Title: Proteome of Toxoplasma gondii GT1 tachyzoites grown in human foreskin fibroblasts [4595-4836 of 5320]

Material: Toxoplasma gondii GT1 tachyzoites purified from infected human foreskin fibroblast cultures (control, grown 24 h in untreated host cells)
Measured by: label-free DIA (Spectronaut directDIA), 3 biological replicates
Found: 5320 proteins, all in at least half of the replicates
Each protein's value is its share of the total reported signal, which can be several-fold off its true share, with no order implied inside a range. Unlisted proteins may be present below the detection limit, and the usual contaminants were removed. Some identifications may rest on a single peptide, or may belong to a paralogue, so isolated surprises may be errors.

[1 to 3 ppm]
TGGT1_200240 microneme protein MIC17B [transcript=TGGT1_200240-t26_1]
TGGT1_201900 hypothetical protein [transcript=TGGT1_201900-t26_1]
TGGT1_202040 hypothetical protein [transcript=TGGT1_202040-t26_1]
TGGT1_202568 hypothetical protein [transcript=TGGT1_202568-t26_1]
TGGT1_202790 dihydrouridine synthase (dus) protein [transcript=TGGT1_202790-t26_1]
TGGT1_202940 hypothetical protein [transcript=TGGT1_202940-t26_1]
TGGT1_203720 vitamin k epoxide reductase family protein [transcript=TGGT1_203720-t26_1]
TGGT1_203740 hypothetical protein [transcript=TGGT1_203740-t26_1]
TGGT1_203900 hypothetical protein [transcript=TGGT1_203900-t26_1]
TGGT1_204070 YT521-B family protein [transcript=TGGT1_204070-t26_1]
TGGT1_205190 hypothetical protein [transcript=TGGT1_205190-t26_1]
TGGT1_205370 hypothetical protein [transcript=TGGT1_205370-t26_1]
TGGT1_205480 IMC subcompartment protein ISP4 [transcript=TGGT1_205480-t26_1]
TGGT1_205640 hypothetical protein [transcript=TGGT1_205640-t26_1]
TGGT1_205730 hypothetical protein [transcript=TGGT1_205730-t26_1]
TGGT1_207080 histone lysine acetyltransferase MYST-B [transcript=TGGT1_207080-t26_1]
TGGT1_208040 aldo-keto reductase [transcript=TGGT1_208040-t26_1]
TGGT1_208090 5-formyltetrahydrofolate cyclo-ligase [transcript=TGGT1_208090-t26_1]
TGGT1_209200 hypothetical protein [transcript=TGGT1_209200-t26_1]
TGGT1_209540 hypothetical protein [transcript=TGGT1_209540-t26_1]
TGGT1_209640 hypothetical protein [transcript=TGGT1_209640-t26_1]
TGGT1_209755B hypothetical protein [transcript=TGGT1_209755B-t26_1]
TGGT1_210230 hypothetical protein [transcript=TGGT1_210230-t26_1]
TGGT1_210280 PEK kinase [transcript=TGGT1_210280-t26_1]
TGGT1_210320 SAG-related sequence SRS37A [transcript=TGGT1_210320-t26_1]
TGGT1_210760 putative glutamine amidotransferase [transcript=TGGT1_210760-t26_1]
TGGT1_210787 Erv1 / Alr family protein [transcript=TGGT1_210787-t26_1]
TGGT1_211450 hypothetical protein [transcript=TGGT1_211450-t26_1]
TGGT1_211600 hypothetical protein [transcript=TGGT1_211600-t26_1]
TGGT1_212100 ThiF family protein [transcript=TGGT1_212100-t26_1]
TGGT1_212780 hypothetical protein [transcript=TGGT1_212780-t26_1]
TGGT1_212940 hypothetical protein [transcript=TGGT1_212940-t26_1]
TGGT1_213600 hypothetical protein [transcript=TGGT1_213600-t26_1]
TGGT1_213970 putative ribosomal RNA small subunit methyltransferase B [transcript=TGGT1_213970-t26_1]
TGGT1_214300 hypothetical protein [transcript=TGGT1_214300-t26_1]
TGGT1_214370 hypothetical protein [transcript=TGGT1_214370-t26_1]
TGGT1_215990 putative helicase [transcript=TGGT1_215990-t26_1]
TGGT1_216170 SufS subfamily cysteine desulfurase [transcript=TGGT1_216170-t26_1]
TGGT1_216470 hypothetical protein [transcript=TGGT1_216470-t26_1]
TGGT1_216910 hypothetical protein [transcript=TGGT1_216910-t26_1]
TGGT1_217340 hypothetical protein [transcript=TGGT1_217340-t26_1]
TGGT1_217580 DNA-directed RNA polymerase III RPC6 [transcript=TGGT1_217580-t26_1]
TGGT1_217670 ribosomal protein RPS6 [transcript=TGGT1_217670-t26_1]
TGGT1_217760 GTP-binding protein [transcript=TGGT1_217760-t26_1]
TGGT1_218770 carrier superfamily protein [transcript=TGGT1_218770-t26_1]
TGGT1_219500 hypothetical protein [transcript=TGGT1_219500-t26_1]
TGGT1_220120 hypothetical protein [transcript=TGGT1_220120-t26_1]
TGGT1_220170 hypothetical protein [transcript=TGGT1_220170-t26_1]
TGGT1_220330 hypothetical protein [transcript=TGGT1_220330-t26_1]
TGGT1_221430 hypothetical protein [transcript=TGGT1_221430-t26_1]
TGGT1_221585 hypothetical protein [transcript=TGGT1_221585-t26_1]
TGGT1_223690 hypothetical protein [transcript=TGGT1_223690-t26_1]
TGGT1_223810 hypothetical protein [transcript=TGGT1_223810-t26_1]
TGGT1_224235 translation initiation factor IF-3 protein [transcript=TGGT1_224235-t26_1]
TGGT1_225970 mediator complex subunit MED31 [transcript=TGGT1_225970-t26_1]
TGGT1_226460 hypothetical protein [transcript=TGGT1_226460-t26_1]
TGGT1_226920B hypothetical protein [transcript=TGGT1_226920B-t26_1]
TGGT1_227400 hypothetical protein [transcript=TGGT1_227400-t26_1]
TGGT1_227580 transmembrane amino acid transporter protein [transcript=TGGT1_227580-t26_1]
TGGT1_228060 hypothetical protein [transcript=TGGT1_228060-t26_1]
TGGT1_232100 RAP domain-containing protein [transcript=TGGT1_232100-t26_1]
TGGT1_232220 SWIB/MDM2 domain-containing protein [transcript=TGGT1_232220-t26_1]
TGGT1_232500 hypothetical protein [transcript=TGGT1_232500-t26_1]
TGGT1_232510 hypothetical protein [transcript=TGGT1_232510-t26_1]
TGGT1_232750 putative 23S rRNA (adenine(1618)-N(6))-methyltransferase [transcript=TGGT1_232750-t26_1]
TGGT1_233530 hypothetical protein [transcript=TGGT1_233530-t26_1]
TGGT1_234300 hypothetical protein [transcript=TGGT1_234300-t26_1]
TGGT1_236260 protein phosphatase 2C domain-containing protein [transcript=TGGT1_236260-t26_1]
TGGT1_236800 hypothetical protein [transcript=TGGT1_236800-t26_1]
TGGT1_237800 dense granule protein GRA11 [transcript=TGGT1_237800-t26_1]
TGGT1_238170 hypothetical protein [transcript=TGGT1_238170-t26_1]
TGGT1_239050 hypothetical protein [transcript=TGGT1_239050-t26_1]
TGGT1_239440 protein kinase (incomplete catalytic triad) [transcript=TGGT1_239440-t26_1]
TGGT1_239830 TBC domain-containing protein [transcript=TGGT1_239830-t26_1]
TGGT1_240080 hypothetical protein [transcript=TGGT1_240080-t26_1]
TGGT1_240550 putative copper chaperone COX17-1 [transcript=TGGT1_240550-t26_1]
TGGT1_240630 ULK kinase [transcript=TGGT1_240630-t26_1]
TGGT1_240670 putative adrenodoxin-type ferredoxin [transcript=TGGT1_240670-t26_1]
TGGT1_240930 MoaC family protein [transcript=TGGT1_240930-t26_1]
TGGT1_240950 hypothetical protein [transcript=TGGT1_240950-t26_1]
TGGT1_241890 hypothetical protein [transcript=TGGT1_241890-t26_1]
TGGT1_243382 hypothetical protein [transcript=TGGT1_243382-t26_1]
TGGT1_243480 putative 50S ribosomal protein L3 [transcript=TGGT1_243480-t26_1]
TGGT1_243990 Dullard family phosphatase domain-containing protein [transcript=TGGT1_243990-t26_1]
TGGT1_244160 transcription initiation factor TFIID complex subunit TAF12 [transcript=TGGT1_244160-t26_1]
TGGT1_244240 hypothetical protein [transcript=TGGT1_244240-t26_1]
TGGT1_244270 ATP-binding cassette G family transporter ABCG87 [transcript=TGGT1_244270-t26_1]
TGGT1_245650 hypothetical protein [transcript=TGGT1_245650-t26_1]
TGGT1_246140 hypothetical protein [transcript=TGGT1_246140-t26_1]
TGGT1_246710 hypothetical protein [transcript=TGGT1_246710-t26_1]
TGGT1_246770 hypothetical protein [transcript=TGGT1_246770-t26_1]
TGGT1_247400 hypothetical protein [transcript=TGGT1_247400-t26_1]
TGGT1_248260 hypothetical protein [transcript=TGGT1_248260-t26_1]
TGGT1_248450 zinc finger, C3HC4 type (RING finger) domain-containing protein [transcript=TGGT1_248450-t26_1]
TGGT1_248860 hypothetical protein [transcript=TGGT1_248860-t26_1]
TGGT1_248900 hypothetical protein [transcript=TGGT1_248900-t26_1]
TGGT1_249450 hypothetical protein [transcript=TGGT1_249450-t26_1]
TGGT1_249490 hypothetical protein [transcript=TGGT1_249490-t26_1]
TGGT1_249560 DNA-directed RNA polymerase alpha chain rpoA [transcript=TGGT1_249560-t26_1]
TGGT1_249740 translation machinery associated tma7 protein [transcript=TGGT1_249740-t26_1]
TGGT1_249760 vitamin k epoxide reductase family protein [transcript=TGGT1_249760-t26_1]
TGGT1_250840 hypothetical protein [transcript=TGGT1_250840-t26_1]
TGGT1_250890 3'-5' exonuclease domain-containing protein [transcript=TGGT1_250890-t26_1]
TGGT1_250955 KRUF family protein [transcript=TGGT1_250955-t26_1]
TGGT1_251400 hypothetical protein [transcript=TGGT1_251400-t26_1]
TGGT1_251610 hypothetical protein [transcript=TGGT1_251610-t26_1]
TGGT1_251670 putative werner helicase interacting protein 1 [transcript=TGGT1_251670-t26_1]
TGGT1_251710 hypothetical protein [transcript=TGGT1_251710-t26_1]
TGGT1_252200 cell cycle regulator with zn-finger domain-containing protein [transcript=TGGT1_252200-t26_1]
TGGT1_252465 radical SAM domain-containing protein [transcript=TGGT1_252465-t26_1]
TGGT1_253100 hypothetical protein [transcript=TGGT1_253100-t26_1]
TGGT1_253130 transporter, major facilitator family protein [transcript=TGGT1_253130-t26_1]
TGGT1_253560 hypothetical protein [transcript=TGGT1_253560-t26_1]
TGGT1_253615 hypothetical protein [transcript=TGGT1_253615-t26_1]
TGGT1_253790 zinc finger (CCCH type) motif-containing protein [transcript=TGGT1_253790-t26_1]
TGGT1_254340 hypothetical protein [transcript=TGGT1_254340-t26_1]
TGGT1_254630 CMGC kinase [transcript=TGGT1_254630-t26_1]
TGGT1_254890 hypothetical protein [transcript=TGGT1_254890-t26_1]
TGGT1_254910 hypothetical protein [transcript=TGGT1_254910-t26_1]
TGGT1_255430 Rad9 protein [transcript=TGGT1_255430-t26_1]
TGGT1_255620 B9-C2 domain-containing protein [transcript=TGGT1_255620-t26_1]
TGGT1_255715 hypothetical protein [transcript=TGGT1_255715-t26_1]
TGGT1_257330 hypothetical protein [transcript=TGGT1_257330-t26_1]
TGGT1_257650 hypothetical protein [transcript=TGGT1_257650-t26_1]
TGGT1_257760 hypothetical protein [transcript=TGGT1_257760-t26_1]
TGGT1_258180 hypothetical protein [transcript=TGGT1_258180-t26_1]
TGGT1_258790 zinc finger, C3HC4 type (RING finger) domain-containing protein [transcript=TGGT1_258790-t26_1]
TGGT1_259050 hypothetical protein [transcript=TGGT1_259050-t26_1]
TGGT1_259530 [transcript=TGGT1_259530-t26_1]
TGGT1_259700 hypothetical protein [transcript=TGGT1_259700-t26_1]
TGGT1_260340 DNL zinc finger protein [transcript=TGGT1_260340-t26_1]
TGGT1_260410 hypothetical protein [transcript=TGGT1_260410-t26_1]
TGGT1_260650 glycosyltransferase, group 2 family protein [transcript=TGGT1_260650-t26_1]
TGGT1_262080 hypothetical protein [transcript=TGGT1_262080-t26_1]
TGGT1_262170 hypothetical protein [transcript=TGGT1_262170-t26_1]
TGGT1_262840 hypothetical protein [transcript=TGGT1_262840-t26_1]
TGGT1_263240 hypothetical protein [transcript=TGGT1_263240-t26_1]
TGGT1_263400 hypothetical protein [transcript=TGGT1_263400-t26_1]
TGGT1_263680 hypothetical protein [transcript=TGGT1_263680-t26_1]
TGGT1_263980 pentatricopeptide repeat domain-containing protein [transcript=TGGT1_263980-t26_1]
TGGT1_264472 hypothetical protein [transcript=TGGT1_264472-t26_1]
TGGT1_265400 hypothetical protein [transcript=TGGT1_265400-t26_1]
TGGT1_265790 hypothetical protein [transcript=TGGT1_265790-t26_1]
TGGT1_266100 rhoptry kinase family protein ROP41 [transcript=TGGT1_266100-t26_1]
TGGT1_266390 DNA mismatch repair protein, C-terminal domain-containing protein [transcript=TGGT1_266390-t26_1]
TGGT1_266680 hypothetical protein [transcript=TGGT1_266680-t26_1]
TGGT1_267070 aquaporin 2 [transcript=TGGT1_267070-t26_1]
TGGT1_267120 hypothetical protein [transcript=TGGT1_267120-t26_1]
TGGT1_267380 UDP-galactose transporter subfamily protein [transcript=TGGT1_267380-t26_1]
TGGT1_268350 hypothetical protein [transcript=TGGT1_268350-t26_1]
TGGT1_268685 mitochondrial large subunit ribosomal protein [transcript=TGGT1_268685-t26_1]
TGGT1_268910 signal peptidase I protein [transcript=TGGT1_268910-t26_1]
TGGT1_269120 putative oxidoreductase [transcript=TGGT1_269120-t26_1]
TGGT1_269240 actin-like family protein [transcript=TGGT1_269240-t26_1]
TGGT1_269420 hypothetical protein [transcript=TGGT1_269420-t26_1]
TGGT1_269630 hypothetical protein [transcript=TGGT1_269630-t26_1]
TGGT1_269780 putative ADP-ribosylation factor [transcript=TGGT1_269780-t26_1]
TGGT1_269910 putative transcription factor C2H2 [transcript=TGGT1_269910-t26_1]
TGGT1_270350 hypothetical protein [transcript=TGGT1_270350-t26_1]
TGGT1_270720 hypothetical protein [transcript=TGGT1_270720-t26_1]
TGGT1_271030 AP2 domain transcription factor AP2VIII-6 [transcript=TGGT1_271030-t26_1]
TGGT1_271780 Filamin/ABP280 repeat-containing protein [transcript=TGGT1_271780-t26_1]
TGGT1_272475 protein kinase domain-containing protein [transcript=TGGT1_272475-t26_1]
TGGT1_273380 ion channel protein [transcript=TGGT1_273380-t26_1]
TGGT1_273400 hypothetical protein [transcript=TGGT1_273400-t26_1]
TGGT1_273720 hypothetical protein [transcript=TGGT1_273720-t26_1]
TGGT1_273830 hypothetical protein [transcript=TGGT1_273830-t26_1]
TGGT1_274010 hypothetical protein [transcript=TGGT1_274010-t26_1]
TGGT1_277010 Fe-S metabolism associated domain-containing protein [transcript=TGGT1_277010-t26_1]
TGGT1_277230 hypothetical protein [transcript=TGGT1_277230-t26_1]
TGGT1_277700 putative ribosomal protein S14 precursor [transcript=TGGT1_277700-t26_1]
TGGT1_278080 Toxoplasma gondii family A protein [transcript=TGGT1_278080-t26_1]
TGGT1_278205 hypothetical protein [transcript=TGGT1_278205-t26_1]
TGGT1_278240 Zn-finger in Ran binding protein and others domain-containing protein [transcript=TGGT1_278240-t26_1]
TGGT1_278815 hypothetical protein [transcript=TGGT1_278815-t26_1]
TGGT1_281675 putative protein kinase [transcript=TGGT1_281675-t26_1]
TGGT1_282150 hypothetical protein [transcript=TGGT1_282150-t26_1]
TGGT1_283810 hypothetical protein [transcript=TGGT1_283810-t26_1]
TGGT1_283860 leucine rich repeat-containing protein [transcript=TGGT1_283860-t26_1]
TGGT1_284010 5'-3' exonuclease, N-terminal resolvase family domain-containing protein [transcript=TGGT1_284010-t26_1]
TGGT1_284170 DHHC zinc finger domain-containing protein [transcript=TGGT1_284170-t26_1]
TGGT1_285730 TBC domain containing protein [transcript=TGGT1_285730-t26_1]
TGGT1_285780 hypothetical protein [transcript=TGGT1_285780-t26_1]
TGGT1_286140 hypothetical protein [transcript=TGGT1_286140-t26_1]
TGGT1_286490 putative G protein-coupled receptor 89 isoform 5 [transcript=TGGT1_286490-t26_1]
TGGT1_286640 [transcript=TGGT1_286640-t26_1]
TGGT1_286740 microneme-like protein [transcript=TGGT1_286740-t26_1]
TGGT1_288320 adenylate kinase [transcript=TGGT1_288320-t26_1]
TGGT1_288610 putative 50S ribosomal protein L21 [transcript=TGGT1_288610-t26_1]
TGGT1_289790 hypothetical protein [transcript=TGGT1_289790-t26_1]
TGGT1_289900 n-acetyltransferase family protein [transcript=TGGT1_289900-t26_1]
TGGT1_291690 hypothetical protein [transcript=TGGT1_291690-t26_1]
TGGT1_293400 hypothetical protein [transcript=TGGT1_293400-t26_1]
TGGT1_293850 hypothetical protein [transcript=TGGT1_293850-t26_1]
TGGT1_294370 hypothetical protein [transcript=TGGT1_294370-t26_1]
TGGT1_294812 RNA recognition motif-containing protein [transcript=TGGT1_294812-t26_1]
TGGT1_294880 8-oxoguanine DNA glycosylase, N-terminal domain-containing protein [transcript=TGGT1_294880-t26_1]
TGGT1_294920 general transcription factor IIH polypeptide 2 GTF2H2 [transcript=TGGT1_294920-t26_1]
TGGT1_295910 ATP-dependent Clp protease adaptor protein ClpS protein [transcript=TGGT1_295910-t26_1]
TGGT1_297100 hypothetical protein [transcript=TGGT1_297100-t26_1]
TGGT1_297850 Branched-chain-amino-acid aminotransferase [transcript=TGGT1_297850-t26_1]
TGGT1_299270 hypothetical protein [transcript=TGGT1_299270-t26_1]
TGGT1_300010 hypothetical protein [transcript=TGGT1_300010-t26_1]
TGGT1_300130 apical membrane antigen 1 domain-containing protein [transcript=TGGT1_300130-t26_1]
TGGT1_304750 zinc finger, C3HC4 type (RING finger) domain-containing protein [transcript=TGGT1_304750-t26_1]
TGGT1_305200 tetratricopeptide repeat-containing protein [transcript=TGGT1_305200-t26_1]
TGGT1_305310 ERCC4 domain-containing protein [transcript=TGGT1_305310-t26_1]
TGGT1_305330 cyclin, N-terminal domain-containing protein [transcript=TGGT1_305330-t26_1]
TGGT1_305760 hypothetical protein [transcript=TGGT1_305760-t26_1]
TGGT1_306680 hypothetical protein [transcript=TGGT1_306680-t26_1]
TGGT1_307000 hypothetical protein [transcript=TGGT1_307000-t26_1]
TGGT1_307030 Purine nucleoside phosphorylase [transcript=TGGT1_307030-t26_1]
TGGT1_308030 hypothetical protein [transcript=TGGT1_308030-t26_1]
TGGT1_309240 CorA family Mg2+ transporter protein [transcript=TGGT1_309240-t26_1]
TGGT1_310730 hypothetical protein [transcript=TGGT1_310730-t26_1]
TGGT1_311070 hypothetical protein [transcript=TGGT1_311070-t26_1]
TGGT1_311810 hypothetical protein [transcript=TGGT1_311810-t26_1]
TGGT1_311830 hypothetical protein [transcript=TGGT1_311830-t26_1]
TGGT1_312330 hypothetical protein [transcript=TGGT1_312330-t26_1]
TGGT1_312590 hypothetical protein [transcript=TGGT1_312590-t26_1]
TGGT1_312830 hypothetical protein [transcript=TGGT1_312830-t26_1]
TGGT1_312840 hypothetical protein [transcript=TGGT1_312840-t26_1]
TGGT1_312980 hypothetical protein [transcript=TGGT1_312980-t26_1]
TGGT1_313040 hypothetical protein [transcript=TGGT1_313040-t26_1]
TGGT1_313422 hypothetical protein [transcript=TGGT1_313422-t26_1]
TGGT1_313530 hypothetical protein [transcript=TGGT1_313530-t26_1]
TGGT1_313760 hypothetical protein [transcript=TGGT1_313760-t26_1]
TGGT1_314680 hypothetical protein [transcript=TGGT1_314680-t26_1]
TGGT1_315710 hypothetical protein [transcript=TGGT1_315710-t26_1]
TGGT1_316270 putative Rab geranylgeranyl transferase type II beta subunit [transcript=TGGT1_316270-t26_1]
TGGT1_316620 WD domain, G-beta repeat-containing protein [transcript=TGGT1_316620-t26_1]
TGGT1_316710 hypothetical protein [transcript=TGGT1_316710-t26_1]
TGGT1_316770 undecaprenyl diphosphate synthase [transcript=TGGT1_316770-t26_1]
TGGT1_318675 3'5'-cyclic nucleotide phosphodiesterase domain-containing protein [transcript=TGGT1_318675-t26_1]
TGGT1_319500 hypothetical protein [transcript=TGGT1_319500-t26_1]
TGGT1_320005 hypothetical protein [transcript=TGGT1_320005-t26_1]
TGGT1_321310 16S rRNA processing protein RimM domain-containing protein [transcript=TGGT1_321310-t26_1]
TGGT1_359770 SAG-related sequence protein SRS22E [transcript=TGGT1_359770-t26_1]
TGGT1_409600 rhoptry kinase family protein [transcript=TGGT1_409600-t26_1]
TGGT1_409800 putative ATP binding protein [transcript=TGGT1_409800-t26_1]

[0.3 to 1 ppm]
TGGT1_225410 histone H3 centromeric CENH3 [transcript=TGGT1_225410-t26_1]
TGGT1_313120 DNA-directed RNA polymerase, alpha subunit [transcript=TGGT1_313120-t26_1]